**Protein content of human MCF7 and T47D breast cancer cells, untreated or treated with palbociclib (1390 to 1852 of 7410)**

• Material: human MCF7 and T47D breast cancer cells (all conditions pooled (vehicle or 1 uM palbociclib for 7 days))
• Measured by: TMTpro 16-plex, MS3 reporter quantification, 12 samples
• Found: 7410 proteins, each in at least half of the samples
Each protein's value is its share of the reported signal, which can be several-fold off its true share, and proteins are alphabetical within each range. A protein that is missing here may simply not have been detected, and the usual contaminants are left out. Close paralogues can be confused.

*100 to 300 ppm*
ATP-binding cassette sub-family D member 3 (ABCD3); 3-ketoacyl-CoA thiolase, peroxisomal (ACAA1); 3-ketoacyl-CoA thiolase, mitochondrial (ACAA2); Golgi resident protein GCP60 (ACBD3); Acyl-CoA-binding domain-containing protein 5 (ACBD5); Acyl-coenzyme A thioesterase 1 (ACOT1); Peroxisomal acyl-coenzyme A oxidase 1 (ACOX1); Fatty acid CoA ligase Acsl3 (ACSL3); Aminoacylase-1 (ACY1); Alpha-adducin (ADD1); Adipogenesis regulatory factor (ADIRF); Adenylosuccinate synthetase isozyme 2 (ADSS2); Glycogen debranching enzyme (AGL); Adenylate kinase 4, mitochondrial (AK4); Aflatoxin B1 aldehyde reductase member 2 (AKR7A2); RAC-beta serine/threonine-protein kinase (AKT2).
Aldehyde dehydrogenase X, mitochondrial (ALDH1B1); Aldehyde dehydrogenase family 3 member A2 (ALDH3A2); THO complex subunit 4 (ALYREF); AMP deaminase 2 (AMPD2); Rabankyrin-5 (ANKFY1); Ankyrin repeat and KH domain-containing protein 1 (ANKHD1); Ankyrin repeat domain-containing protein 50 (ANKRD50); Anillin (ANLN); Acidic leucine-rich nuclear phosphoprotein 32 family member A (ANP32A); Annexin A7 (ANXA7); AP-1 complex subunit gamma-like 2 (AP1G2); AP-1 complex subunit mu-2 (AP1M2); AP-2 complex subunit alpha-2 (AP2A2); Aprataxin (APTX); ADP-ribosylation factor 5 (ARF5); Brefeldin A-inhibited guanine nucleotide-exchange protein 3 (ARFGEF3).
Arginine and glutamate-rich protein 1 (ARGLU1); Armadillo repeat-containing protein 10 (ARMC10); Actin-related protein 2/3 complex subunit 5 (ARPC5); Outer mitochondrial transmembrane helix translocase (ATAD1); Ubiquitin-like modifier-activating enzyme ATG7 (ATG7); Sodium/potassium-transporting ATPase subunit beta-3 (ATP1B3); V-type proton ATPase 116 kDa subunit a 1 (ATP6V0A1); V-type proton ATPase subunit H (ATP6V1H); Basal cell adhesion molecule (BCAM); B-cell receptor-associated protein 29 (BCAP29); Branched-chain-amino-acid aminotransferase, mitochondrial (BCAT2); BRO1 domain-containing protein BROX (BROX); TATA-binding protein-associated factor 172 (BTAF1); Transcription factor BTF3 (BTF3); Uncharacterized protein C11orf98 (C11orf98); Leydig cell tumor 10 kDa protein homolog (C19orf53).
Splicing factor C9orf78 (C9orf78); Adenylyl cyclase-associated protein 2 (CAP2); F-actin-capping protein subunit alpha-2 (CAPZA2); Histone-arginine methyltransferase CARM1 (CARM1); Chromobox protein homolog 3 (CBX3); Coiled-coil domain-containing protein 124 (CCDC124); Coiled-coil domain-containing protein 22 (CCDC22); Coiled-coil domain-containing protein 86 (CCDC86); Protein Daple (CCDC88C); CD81 antigen (CD81); CD9 antigen (CD9); Serine/threonine-protein kinase MRCK gamma (CDC42BPG); Cadherin-1 (CDH1); Protein CIP2A (CIP2A); Citron Rho-interacting kinase (CIT); Creatine kinase U-type, mitochondrial (CKMT1A).
Mitochondrial disaggregase (CLPB); Putative lipid scramblase CLPTM1 (CLPTM1); Clathrin light chain A (CLTA); Conserved oligomeric Golgi complex subunit 2 (COG2); Conserved oligomeric Golgi complex subunit 4 (COG4); COP9 signalosome complex subunit 2 (COPS2); COP9 signalosome complex subunit 3 (COPS3); COP9 signalosome complex subunit 5 (COPS5); Coatomer subunit zeta-1 (COPZ1); Coronin-1B (CORO1B); Cytochrome c oxidase subunit 7C, mitochondrial (COX7C); Cleavage and polyadenylation specificity factor subunit 7 (CPSF7); Crk-like protein (CRKL); Crooked neck-like protein 1 (CRNKL1); Peroxisomal carnitine O-octanoyltransferase (CROT); Beta/gamma crystallin domain-containing protein 1 (CRYBG1).
Quinone oxidoreductase (CRYZ); Casein kinase II subunit alpha (CSNK2A1); Cystatin-B (CSTB); Catenin beta-1 (CTNNB1); RNA polymerase-associated protein CTR9 homolog (CTR9); Lysosomal protective protein (CTSA); Cullin-2 (CUL2); Cullin-4A (CUL4A); CWF19-like protein 1 (CWF19L1); Cytoplasmic FMR1-interacting protein 1 (CYFIP1); Lanosterol 14-alpha demethylase (CYP51A1); Disheveled-associated activator of morphogenesis 1 (DAAM1); Acyl-CoA-binding protein (DBI); Drebrin-like protein (DBNL); m7GpppX diphosphatase (DCPS); Dynactin subunit 3 (DCTN3).
Dynactin subunit 4 (DCTN4); Putative hydrolase DDAH2 (DDAH2); Probable ATP-dependent RNA helicase DDX41 (DDX41); Probable ATP-dependent RNA helicase DDX47 (DDX47); ATP-dependent RNA helicase DDX54 (DDX54); DENN domain-containing protein 4C (DENND4C); Dehydrogenase/reductase SDR family member 4 (DHRS4); ATP-dependent RNA helicase DHX30 (DHX30); Exosome complex exonuclease RRP44 (DIS3); Mitochondrial import inner membrane translocase subunit TIM14 (DNAJC19); DnaJ homolog subfamily C member 3 (DNAJC3); Dipeptidyl peptidase 9 (DPP9); Developmentally-regulated GTP-binding protein 1 (DRG1); Cytoplasmic dynein 1 intermediate chain 2 (DYNC1I2); Cytoplasmic dynein 1 light intermediate chain 2 (DYNC1LI2); Enoyl-CoA delta isomerase 1, mitochondrial (ECI1).
Endothelial differentiation-related factor 1 (EDF1); EF-hand domain-containing protein D1 (EFHD1); Elongation factor-like GTPase 1 (EFL1); Peroxisomal bifunctional enzyme (EHHADH); Eukaryotic translation initiation factor 3 subunit K (EIF3K); Eukaryotic initiation factor 4A-I (EIF4A1); Eukaryotic translation initiation factor 4 gamma 3 (EIF4G3); Eukaryotic translation initiation factor 4H (EIF4H); Eukaryotic translation initiation factor 6 (EIF6); Elongin-A (ELOA); Elongator complex protein 1 (ELP1); ER membrane protein complex subunit 1 (EMC1); Emerin (EMD); Echinoderm microtubule-associated protein-like 4 (EML4); Protein enabled homolog (ENAH); Epithelial cell adhesion molecule (EPCAM).
Epidermal growth factor receptor substrate 15 (EPS15); Erbin (ERBIN); Enhancer of rudimentary homolog (ERH); ERO1-like protein alpha (ERO1A); Epithelial splicing regulatory protein 1 (ESRP1); RNA-binding protein EWS (EWSR1); Exonuclease 3'-5' domain-containing protein 2 (EXD2); Exocyst complex component 8 (EXOC8); FAS-associated factor 2 (FAF2); Protein FAM114A2 (FAM114A2); Protein FAM177A1 (FAM177A1); Fatty acyl-CoA reductase 1 (FAR1); Phenylalanine--tRNA ligase alpha subunit (FARSA); Pre-mRNA 3'-end-processing factor FIP1 (FIP1L1); Formin-binding protein 1-like (FNBP1L); Protein furry homolog-like (FRYL).
Fascin (FSCN1); Alpha-(1,6)-fucosyltransferase (FUT8); RNA-binding protein FXR2 (FXR2); FYVE and coiled-coil domain-containing protein 1 (FYCO1); UDP-glucose 4-epimerase (GALE); Gigaxonin (GAN); Transcriptional repressor p66-alpha (GATAD2A); Lysosomal acid glucosylceramidase (GBA1); ATPase GET3 (GET3); GDP-L-fucose synthase (GFUS); Gamma-glutamyl hydrolase (GGH); Alpha-galactosidase A (GLA); Lactoylglutathione lyase (GLO1); Glutaminase kidney isoform, mitochondrial (GLS); Glycolipid transfer protein (GLTP); Glutamate dehydrogenase 1, mitochondrial (GLUD1).
Golgi phosphoprotein 3 (GOLPH3); COP9 signalosome complex subunit 1 (GPS1); Phospholipid hydroperoxide glutathione peroxidase GPX4 (GPX4); Grainyhead-like protein 2 homolog (GRHL2); Glutathione S-transferase kappa 1 (GSTK1); Maleylacetoacetate isomerase (GSTZ1); Transcription initiation factor IIE subunit beta (GTF2E2); Putative GTP-binding protein 6 (GTPBP6); Hydroxyacylglutathione hydrolase, mitochondrial (HAGH); Histidine--tRNA ligase, mitochondrial (HARS2); Histone deacetylase 1 (HDAC1); Histone deacetylase 2 (HDAC2); Protein HID1 (HID1); Porphobilinogen deaminase (HMBS); Hippocalcin-like protein 1 (HPCAL1); Hypoxanthine-guanine phosphoribosyltransferase (HPRT1).
Protein HTATIP2 (HTATIP2); Isocitrate dehydrogenase [NAD] subunit beta, mitochondrial (IDH3B); Isopentenyl-diphosphate Delta-isomerase 1 (IDI1); Interferon-induced 35 kDa protein (IFI35); Insulin-like growth factor 1 receptor (IGF1R); Protein Red (IK); Inosine-5'-monophosphate dehydrogenase 1 (IMPDH1); Integrator complex subunit 1 (INTS1); Importin-7 (IPO7); Importin-9 (IPO9); Ras GTPase-activating-like protein IQGAP3 (IQGAP3); Isochorismatase domain-containing protein 1 (ISOC1); Inosine triphosphate pyrophosphatase (ITPA); Inositol 1,4,5-trisphosphate-gated calcium channel ITPR2 (ITPR2); Sickle tail protein homolog (KIAA1217); Kinesin-like protein KIF1C (KIF1C).
Lysine-rich nucleolar protein 1 (KNOP1); Kinetochore-associated protein 1 (KNTC1); KRR1 small subunit processome component homolog (KRR1); Kynureninase (KYNU); L-2-hydroxyglutarate dehydrogenase, mitochondrial (L2HGDH); Serine beta-lactamase-like protein LACTB, mitochondrial (LACTB); Endoribonuclease LACTB2 (LACTB2); Ribosomal biogenesis protein LAS1L (LAS1L); Inner nuclear membrane protein Man1 (LEMD3); Protein lin-7 homolog C (LIN7C); Lipoma-preferred partner (LPP); Putative RNA-binding protein Luc7-like 2 (LUC7L2); ADP-ribose glycohydrolase MACROD1 (MACROD1); Protein mago nashi homolog (MAGOH); Mesencephalic astrocyte-derived neurotrophic factor (MANF); Dual specificity mitogen-activated protein kinase kinase 1 (MAP2K1).
Dual specificity mitogen-activated protein kinase kinase 2 (MAP2K2); Ensconsin (MAP7); MAP kinase-activated protein kinase 2 (MAPKAPK2); Methylcrotonoyl-CoA carboxylase subunit alpha, mitochondrial (MCCC1); Mediator of DNA damage checkpoint protein 1 (MDC1); Midasin (MDN1); LRP chaperone MESD (MESD); tRNA N(3)-cytidine methyltransferase METTL2B (METTL2B); Mitochondrial genome maintenance exonuclease 1 (MGME1); Methylated-DNA--protein-cysteine methyltransferase (MGMT); [F-actin]-monooxygenase MICAL1 (MICAL1); Large ribosomal subunit protein uL11m (MRPL11); Large ribosomal subunit protein bL19m (MRPL19); Large ribosomal subunit protein uL3m (MRPL3); Large ribosomal subunit protein mL37 (MRPL37); Large ribosomal subunit protein uL29m (MRPL47).
Large ribosomal subunit protein mL62 (MRPL58); Small ribosomal subunit protein uS15m (MRPS15); Small ribosomal subunit protein mS27 (MRPS27); Small ribosomal subunit protein mS31 (MRPS31); mRNA turnover protein 4 homolog (MRTO4); Metastasis-associated protein MTA1 (MTA1); Mitochondrial carrier homolog 2 (MTCH2); Serine/threonine-protein kinase mTOR (MTOR); Mucin-1 (MUC1); Diphosphomevalonate decarboxylase (MVD); Myelin expression factor 2 (MYEF2); Myosin light polypeptide 6 (MYL6); Unconventional myosin-Va (MYO5A); Unconventional myosin-Vb (MYO5B); N-alpha-acetyltransferase 10 (NAA10); Nibrin (NBN).
NADH dehydrogenase [ubiquinone] 1 alpha subcomplex subunit 2 (NDUFA2); NADH dehydrogenase [ubiquinone] 1 beta subcomplex subunit 11, mitochondrial (NDUFB11); NADH dehydrogenase [ubiquinone] 1 beta subcomplex subunit 3 (NDUFB3); NADH dehydrogenase [ubiquinone] flavoprotein 2, mitochondrial (NDUFV2); Ubiquitin-like protein NEDD8 (NEDD8); Na(+)/H(+) exchange regulatory cofactor NHE-RF2 (NHERF2); NHL repeat-containing protein 2 (NHLRC2); Protein NipSnap homolog 3A (NIPSNAP3A); Neurolysin, mitochondrial (NLN); Glycylpeptide N-tetradecanoyltransferase 1 (NMT1); Nucleolar protein 11 (NOL11); Nucleolar protein 14 (NOP14); Cleavage and polyadenylation specificity factor subunit 5 (NUDT21); Nuclear pore complex protein Nup160 (NUP160); Nuclear RNA export factor 1 (NXF1); Inositol polyphosphate 5-phosphatase OCRL (OCRL).
Protein odr-4 homolog (ODR4); OTU domain-containing protein 7B (OTUD7B); Mitochondrial inner membrane protein OXA1L (OXA1L); Platelet-activating factor acetylhydrolase IB subunit beta (PAFAH1B1); Platelet-activating factor acetylhydrolase IB subunit alpha2 (PAFAH1B2); Platelet-activating factor acetylhydrolase IB subunit alpha1 (PAFAH1B3); Polyadenylate-binding protein-interacting protein 1 (PAIP1); Serine/threonine-protein kinase PAK 4 (PAK4); Poly(A)-specific ribonuclease PARN (PARN); Protein polybromo-1 (PBRM1); Pericentriolar material 1 protein (PCM1); Choline-phosphate cytidylyltransferase A (PCYT1A); Myomegalin (PDE4DIP); Pyruvate dehydrogenase E1 component subunit alpha, somatic form, mitochondrial (PDHA1); Protein disulfide-isomerase A5 (PDIA5); 3-phosphoinositide-dependent protein kinase 1 (PDPK1).
Pyridoxal kinase (PDXK); Na(+)/H(+) exchange regulatory cofactor NHE-RF3 (PDZK1); Astrocytic phosphoprotein PEA-15 (PEA15); Pescadillo homolog (PES1); Peroxisomal membrane protein 11B (PEX11B); Prefoldin subunit 1 (PFDN1); Prefoldin subunit 5 (PFDN5); 6-phosphogluconolactonase (PGLS); Progesterone receptor (PGR); Lysine-specific demethylase PHF2 (PHF2); 14 kDa phosphohistidine phosphatase (PHPT1); Phosphatidylinositol-binding clathrin assembly protein (PICALM); Piezo-type mechanosensitive ion channel component 1 (PIEZO1); Phosphatidylinositol transfer protein alpha isoform (PITPNA); Serine/threonine-protein kinase N1 (PKN1); 1-phosphatidylinositol 4,5-bisphosphate phosphodiesterase beta-3 (PLCB3).
Purine nucleoside phosphorylase (PNP); Polymerase delta-interacting protein 2 (POLDIP2); DNA-directed RNA polymerase II subunit RPB11-a (POLR2J); Amidophosphoribosyltransferase (PPAT); Peptidyl-prolyl cis-trans isomerase G (PPIG); RelA-associated inhibitor (PPP1R13L); Protein phosphatase 3 catalytic subunit alpha (PPP3CA); Serine/threonine-protein phosphatase 4 regulatory subunit 3A (PPP4R3A); Serine/threonine-protein phosphatase 6 catalytic subunit (PPP6C); Peroxiredoxin-4 (PRDX4); Guanine nucleotide-exchange factor SEC12 (PREB); cAMP-dependent protein kinase type II-alpha regulatory subunit (PRKAR2A); Ribose-phosphate pyrophosphokinase 2 (PRPS2); Proteasome subunit beta type-5 (PSMB5); Proteasome subunit beta type-6 (PSMB6); 26S proteasome non-ATPase regulatory subunit 7 (PSMD7).
Proteasome activator complex subunit 4 (PSME4); Prostaglandin E synthase 2 (PTGES2); Prostaglandin F2 receptor negative regulator (PTGFRN); Paxillin (PXN); Sulfhydryl oxidase 1 (QSOX1); Rab11 family-interacting protein 1 (RAB11FIP1); Ras-related protein Rab-13 (RAB13); Ras-related protein Rab-1A (RAB1A); Ras-related protein Rab-25 (RAB25); Ras-related protein Rab-27B (RAB27B); Ras-related protein Rab-31 (RAB31); Geranylgeranyl transferase type-2 subunit alpha (RABGGTA); Rab-like protein 6 (RABL6); Ras-related C3 botulinum toxin substrate 1 (RAC1); mRNA export factor RAE1 (RAE1); Ankycorbin (RAI14).
Ran-binding protein 6 (RANBP6); Ras GTPase-activating protein 1 (RASA1); Retinoblastoma-associated protein (RB1); RNA-binding protein 10 (RBM10); RNA-binding protein 15 (RBM15); Pre-mRNA-splicing factor RBM22 (RBM22); RNA-binding protein 26 (RBM26); RNA-binding protein 3 (RBM3); RNA-binding motif protein, X chromosome (RBMX); Regulator of chromosome condensation (RCC1); REST corepressor 1 (RCOR1); Receptor expression-enhancing protein 5 (REEP5); Replication factor C subunit 1 (RFC1); Replication factor C subunit 5 (RFC5); Mitochondrial Rho GTPase 2 (RHOT2); Required for meiotic nuclear division protein 1 homolog (RMND1).
2-5A-dependent ribonuclease (RNASEL); Ribonuclease T2 (RNASET2); Large ribosomal subunit protein eL14 (RPL14); Large ribosomal subunit protein eL15 (RPL15); Large ribosomal subunit protein uL29 (RPL35); Large ribosomal subunit protein eL38 (RPL38); Large ribosomal subunit protein uL6 (RPL9); Regulation of nuclear pre-mRNA domain-containing protein 1B (RPRD1B); Small ribosomal subunit protein uS11 (RPS14); Small ribosomal subunit protein eS24 (RPS24); Ribosomal protein S6 kinase alpha-1 (RPS6KA1); Ribosome biogenesis regulatory protein homolog (RRS1); Replication termination factor 2 (RTF2); RUN and FYVE domain-containing protein 1 (RUFY1); Protein SCAF11 (SCAF11); Secretory carrier-associated membrane protein 1 (SCAMP1).
Stearoyl-CoA desaturase (SCD); Secernin-1 (SCRN1); SCY1-like protein 2 (SCYL2); 45 kDa calcium-binding protein (SDF4); Signal peptidase complex catalytic subunit SEC11A (SEC11A); Translocation protein SEC62 (SEC62); Nucleoporin SEH1 (SEH1L); Protein sel-1 homolog 1 (SEL1L); Serpin B6 (SERPINB6); Splicing factor 1 (SF1); Sideroflexin-2 (SFXN2); Small glutamine-rich tetratricopeptide repeat-containing protein alpha (SGTA); SHC-transforming protein 1 (SHC1); Serine hydroxymethyltransferase, cytosolic (SHMT1); Superkiller complex protein 2 (SKIC2); S-phase kinase-associated protein 1 (SKP1).
Adenosine 3'-phospho 5'-phosphosulfate transporter 1 (SLC35B2); Small acidic protein (SMAP); SWI/SNF-related matrix-associated actin-dependent regulator of chromatin subfamily A member 2 (SMARCA2); SWI/SNF complex subunit SMARCC1 (SMARCC1); Structural maintenance of chromosomes flexible hinge domain-containing protein 1 (SMCHD1); U5 small nuclear ribonucleoprotein 40 kDa protein (SNRNP40); U2 small nuclear ribonucleoprotein A' (SNRPA1); Small nuclear ribonucleoprotein-associated proteins B and B' (SNRPB); SNW domain-containing protein 1 (SNW1); Sorting nexin-2 (SNX2); Sorting nexin-5 (SNX5); Sorbitol dehydrogenase (SORD); Sortilin (SORT1); Spermatogenesis-associated protein 20 (SPATA20); Signal peptidase complex subunit 2 (SPCS2); Cytospin-B (SPECC1).
SPRY domain-containing protein 4 (SPRYD4); Serine palmitoyltransferase 2 (SPTLC2); Sulfide:quinone oxidoreductase, mitochondrial (SQOR); Sorcin (SRI); Signal recognition particle 14 kDa protein (SRP14); Protein phosphatase Slingshot homolog 3 (SSH3); Cohesin subunit SA-2 (STAG2); START domain-containing protein 10 (STARD10); Signal transducer and activator of transcription 6 (STAT6); Double-stranded RNA-binding protein Staufen homolog 2 (STAU2); Serine/threonine-protein kinase 38 (STK38); Spermatid perinuclear RNA-binding protein (STRBP); Dolichyl-diphosphooligosaccharide--protein glycosyltransferase subunit STT3B (STT3B); Syntaxin-binding protein 3 (STXBP3); Activated RNA polymerase II transcriptional coactivator p15 (SUB1); Succinate--CoA ligase [ADP/GDP-forming] subunit alpha, mitochondrial (SUCLG1).
SURP and G-patch domain-containing protein 2 (SUGP2); Synergin gamma (SYNRG); Transforming acidic coiled-coil-containing protein 1 (TACC1); Transgelin (TAGLN); TAR DNA-binding protein 43 (TARDBP); TBC1 domain family member 10B (TBC1D10B); Tubulin-folding cofactor B (TBCB); Tubulin-specific chaperone D (TBCD); Tubulin-specific chaperone E (TBCE); Serine/threonine-protein kinase TBK1 (TBK1); Transcription elongation factor A protein-like 4 (TCEAL4); Transmembrane 9 superfamily member 2 (TM9SF2); Transmembrane 9 superfamily member 3 (TM9SF3); Transmembrane 9 superfamily member 4 (TM9SF4); Transmembrane emp24 domain-containing protein 7 (TMED7); Voltage-gated monoatomic cation channel TMEM109 (TMEM109).
Transmembrane protein 87A (TMEM87A); Lamina-associated polypeptide 2, isoform alpha (TMPO); Torsin-1A-interacting protein 2 (TOR1AIP2); Trophoblast glycoprotein (TPBG); Tumor protein D52 (TPD52); E3 ubiquitin-protein ligase TRIM56 (TRIM56); CCA tRNA nucleotidyltransferase 1, mitochondrial (TRNT1); Translin (TSN); Translin-associated protein X (TSNAX); Thioredoxin-like protein 1 (TXNL1); Splicing factor U2AF 35 kDa subunit (U2AF1); Ubiquitin-associated protein 2 (UBAP2); SUMO-conjugating enzyme UBC9 (UBE2I); Ubiquitin-conjugating enzyme E2 Z (UBE2Z); Ubiquitin-protein ligase E3A (UBE3A); E3 ubiquitin-protein ligase UBR5 (UBR5).
Ubiquitin carboxyl-terminal hydrolase isozyme L5 (UCHL5); Regulator of nonsense transcripts 2 (UPF2); Cytochrome b-c1 complex subunit 7 (UQCRB); Cytochrome b-c1 complex subunit 1, mitochondrial (UQCRC1); Cytochrome b-c1 complex subunit 8 (UQCRQ); Ubiquitin carboxyl-terminal hydrolase 39 (USP39); U3 small nucleolar RNA-associated protein 14 homolog A (UTP14A); Protein VAC14 homolog (VAC14); Synaptic vesicle membrane protein VAT-1 homolog (VAT1); Non-selective voltage-gated ion channel VDAC3 (VDAC3); Spermatogenesis-defective protein 39 homolog (VIPAS39); Vacuolar protein sorting-associated protein 18 homolog (VPS18); VPS35 endosomal protein-sorting factor-like (VPS35L); Vacuolar protein sorting-associated protein 4A (VPS4A); Vesicle transport through interaction with t-SNAREs homolog 1B (VTI1B); Wings apart-like protein homolog (WAPL).
WD repeat and HMG-box DNA-binding protein 1 (WDHD1); WD repeat-containing protein 3 (WDR3); pre-mRNA 3' end processing protein WDR33 (WDR33); WD repeat-containing protein 36 (WDR36); WD repeat-containing protein 43 (WDR43); WD repeat-containing protein 5 (WDR5); Pre-mRNA-splicing factor SYF1 (XAB2); Xaa-Pro aminopeptidase 1 (XPNPEP1); Synaptobrevin homolog YKT6 (YKT6); ATP-dependent zinc metalloprotease YME1L1 (YME1L1); Zinc finger CCCH domain-containing protein 7A (ZC3H7A); Zinc finger MYM-type protein 2 (ZMYM2); Zinc finger protein 512B (ZNF512B); Zinc finger protein 706 (ZNF706); Zinc finger Ran-binding domain-containing protein 2 (ZRANB2).